Title: 5563882, 6-phosphogluconolactonase in Aedes aegypti

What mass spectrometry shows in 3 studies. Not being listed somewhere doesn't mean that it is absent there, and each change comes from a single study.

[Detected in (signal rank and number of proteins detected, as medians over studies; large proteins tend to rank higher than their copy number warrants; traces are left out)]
- midgut: no. 620 of 2900 (1 study)
- Aag-2 cells: no. 440 of 1400 (1 study)
- Aag-2 cells (Aedes aegypti with Chikungunya virus): no. 450 of 1300 (1 study)
- embryo (Aedes aegypti with Wolbachia pipientis): no. 550 of 1000 (1 study)